**Reep4 Receptor expression-enhancing protein 4, Mus musculus**

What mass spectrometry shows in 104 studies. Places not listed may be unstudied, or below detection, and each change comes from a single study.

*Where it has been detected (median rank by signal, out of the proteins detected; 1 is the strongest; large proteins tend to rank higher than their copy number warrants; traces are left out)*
lung adenocarcinoma cells: no. 1300 of 5500 (1 study)
MIN6 cells: no. 2200 of 8300 (1 study)
intestinal crypts: no. 1900 of 4100 (1 study)
pluripotent stem cells: no. 2500 of 7000 (1 study)
Pfa1 cells: no. 2200 of 4100 (1 study)
paw skin: no. 3000 of 6900 (2 studies, 2400 to 3600)
pancreatic cancer organoids: no. 2600 of 5100 (1 study)
tenocytes: no. 2900 of 6200 (1 study)
Th17 cells: no. 2900 of 6000 (1 study)
late 1-cell embryo: no. 2700 of 5200 (2 studies, 2500 to 3000)
T cells: no. 3200 of 7400 (1 study)
bEnd.3 cells: no. 2900 of 5600 (1 study)
MII oocytes: no. 2800 of 5200 (2 studies, 2400 to 3300)
late 2-cell embryo: no. 2800 of 5200 (2 studies, 2600 to 3100)
intestinal epithelial cells: no. 3400 of 7300 (1 study)
GT1-7 cells: no. 2600 of 4200 (1 study)
naive CD4+ T cells: no. 2700 of 4500 (1 study)
embryonic fibroblasts: no. 3400 of 6900 (8 studies, middle half 2700 to 4400)
MutuDC cells: no. 3300 of 6400 (1 study)
J774A.1 cells: no. 3300 of 5900 (1 study)
lung tumor: no. 3200 of 5500 (1 study)
BV-2 cells: no. 3600 of 7100 (2 studies, 3500 to 3700)
embryonic stem cells: no. 3400 of 6200 (10 studies, middle half 3200 to 4300)
bone marrow inflammatory monocytes: no. 3600 of 6700 (1 study)
round spermatids: no. 3500 of 6100 (2 studies, 3400 to 3500)
spleen: no. 4200 of 8600 (2 studies, 3600 to 4600)
small intestine epithelium: no. 3100 of 4900 (1 study)
RAW264.7 cells: no. 3700 of 6200 (1 study)
hematopoietic progenitor cells: no. 3800 of 6600 (1 study)
CD8+ T cells: no. 3900 of 6900 (8 studies, middle half 3600 to 4100)
macrophages: no. 3500 of 5500 (2 studies)
blood progenitor cells: no. 4400 of 8300 (1 study)
MEF cells: no. 3500 of 5100 (1 study)
colon: no. 4700 of 9400 (2 studies, 3900 to 5500)
IMG microglial cells: no. 4300 of 7700 (2 studies, 4200 to 4500)
LM3 cells: no. 3700 of 5800 (1 study)
immortalized bone marrow-derived macrophages: no. 3900 of 6300 (1 study)
B16-F10 cells: no. 4300 of 7400 (1 study)
CD4+ T cells: no. 4200 of 7100 (3 studies, 3800 to 4600)
spinal cord macrophages: no. 4700 of 8400 (1 study)
colon epithelial cells: no. 4400 of 6800 (3 studies, 3200 to 4800)
cytotoxic T cells: no. 4400 of 6700 (4 studies, 3600 to 4600)
spermatogonia: no. 4600 of 7300 (1 study)
bone marrow-derived macrophages: no. 4400 of 6400 (4 studies, 2300 to 4700)
Th2 cells: no. 4700 of 7200 (2 studies, 4300 to 5100)
spermatocytes: no. 4600 of 7000 (1 study)
splenic red pulp macrophages: no. 4400 of 6400 (1 study)
thymus: no. 4900 of 7900 (2 studies, 4800 to 5000)
microglia: no. 4700 of 7000 (1 study)
testis: no. 5200 of 8500 (2 studies, 4500 to 5800)
ML-1 cells: no. 4700 of 7100 (1 study)
cultured microglia: no. 4700 of 7000 (1 study)
somites: no. 5000 of 7800 (1 study)
hepatoma cells: no. 5400 of 8600 (1 study)
liver: no. 4900 of 7000 (1 study)
fibroblasts: no. 5200 of 7900 (1 study)

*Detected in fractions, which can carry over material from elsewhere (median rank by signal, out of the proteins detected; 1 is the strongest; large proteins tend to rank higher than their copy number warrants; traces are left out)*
GT1-7 cells, light organelle pellet: no. 850 of 3500 (1 study)
embryonic stem cells, chromatin: no. 1900 of 7900 (1 study)
embryonic stem cells, nucleus: no. 1900 of 6700 (1 study)

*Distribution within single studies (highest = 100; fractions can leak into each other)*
BV-2 cells 100, cultured microglia 43, microglia 33

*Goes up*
Myc knockout vs control — splenic follicular B cells from mice, sorted and activated in culture with anti-IgM and IL-4 for 24 h — 1.8x (n=3)
activated vs naive — primary B cells from mouse lymph nodes — 1.8x (n=3)
anti-CD40 + IL-4 (40 h) vs naive — B cells purified from lymph nodes of adult C57BL/6 mice — 2.6x (n=3)
anti-IgM + anti-CD40 (40 h) vs naive — B cells purified from lymph nodes of adult C57BL/6 mice — 2.3x (n=3)
anti-IgM + anti-CD40 + IL-4 (40 h) vs naive — B cells purified from lymph nodes of adult C57BL/6 mice — 2.7x (n=3)
anti-IgM + IL-4 (40 h) vs naive — B cells purified from lymph nodes of adult C57BL/6 mice — 2.6x (n=3)
T-cadherin siRNA vs control siRNA — C2C12 mouse myotubes — 1.8x (n=4)
wild-type C. rodentium-attached cells (6 dpi) vs uninfected — EpCAM+ colonic epithelial cells sorted from distal colon of C57BL/6 mice — 1.4x (n=3)
CRM12 C. rodentium-attached cells (6 dpi) vs uninfected — EpCAM+ colonic epithelial cells sorted from distal colon of C57BL/6 mice — 1.5x (n=3)
LPS (6 h) vs untreated — immortalized mouse macrophages (wild type) — 4.8x (n=3)
LPS (6 h) vs untreated, in MARCKS knockout cells — immortalized mouse macrophages with CRISPR MARCKS knockout — 4.3x (n=3)
hepatocyte-specific Atg7 knockout vs control — cytoplasmic fraction of livers from 3-month-old C57BL/6 mice — 14x
hepatocyte Atg7 knockout with p62 S351A vs control — cytoplasmic fraction of livers from 3-month-old C57BL/6 mice — 7.9x
postnatal day 5 vs day 2 — oocytes isolated from mouse ovaries — 5.5x (n=6)
early pachytene vs zygotene spermatocytes — sorted male germ cells from mouse testis — 1.6x (n=3)

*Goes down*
serum/LIF steady state vs 2iL ground state — mouse E14Tg2a embryonic stem cells — 2.2x (n=3)
differentiated enterocyte-like state (Wnt inhibition with IWP-2) vs crypt-like state (Wnt stimulation with CHIR99021) — mini-gut organoids grown from mouse Lgr5+ intestinal stem cells in Matrigel — 2.2x (n=3)
differentiated (Wnt inhibition, IWP-2) vs crypt-like (Wnt stimulation, CHIR99021) — mini-gut organoids grown in Matrigel from mouse Lgr5+ intestinal stem cells — 2.1x (n=3)
NPLC0393 vs no NPLC0393, both with CCl4 — liver of male C57BL/6 mice — 1.3x (n=3)
postnatal day 15 vs day 10 — oocytes isolated from mouse ovaries — 1.8x (n=6)
4 weeks vs 1 week of age — spleen of C57BL/6J mice — 1.7x (n=10)

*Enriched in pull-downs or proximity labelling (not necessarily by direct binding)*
Biotin-pd7SK pull-down vs scrambled Biotin-scr control — streptavidin pull-downs with biotinylated RNA oligonucleotides from lysate of mouse NSC-34 cells — quantified only in 7SK pull-down (n=3)

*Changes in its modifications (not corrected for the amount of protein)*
S152 phosphorylation (Q8K072): chronic insulin vs untreated, both insulin-stimulated — mouse 3T3-L1 adipocytes differentiated in culture — 1.7x lower (n=4)
S152 phosphorylation (Q8K072): dexamethasone vs untreated, both unstimulated — mouse 3T3-L1 adipocytes differentiated in culture — 1.9x lower (n=4)
S152 phosphorylation (Q8K072): JAK2 V617F vs wild-type JAK2, both untreated — mouse Ba/F3 pro-B cells expressing JAK2 — 2.5x lower (n=4)
S152 phosphorylation (Q8K072): Ybx1 shRNA knockdown vs non-targeting shRNA — mouse Ba/F3 pro-B cells expressing JAK2 V617F — 2.1x lower (n=4)
S152 phosphorylation (Q8K072): long-acting glucagon analogue vs vehicle, chow diet — liver of mice — 1.7x lower (n=4)
S152 phosphorylation (Q8K072): day 3 vs day 1 after plating, Erk1 R84S — mouse NIH3T3 cell clones stably expressing human Erk1 — 2.3x higher (n=3)
S152 phosphorylation (Q8K072): BVD-523 vs no inhibitor, Erk1 R84S, day 3 — mouse NIH3T3 cell clones stably expressing human Erk1 — 2.4x lower (n=3)
S152 phosphorylation (Q8K072): Fgfr2 lacking exon 18 overexpression vs GFP — mouse NMuMG mammary epithelial cells stably expressing the indicated construct — 1.7x higher (n=4)
S152 phosphorylation (Q8K072): Fgfr2 lacking exon 18 vs full-length Fgfr2 — mouse NMuMG mammary epithelial cells stably expressing the indicated construct — 1.7x higher (n=4)
S152 phosphorylation (Q8K072): Fgfr2 lacking exon 18 fused to Bicc1 vs full-length Fgfr2 fused to Bicc1 — mouse NMuMG mammary epithelial cells stably expressing the indicated construct — 1.5x higher (n=3)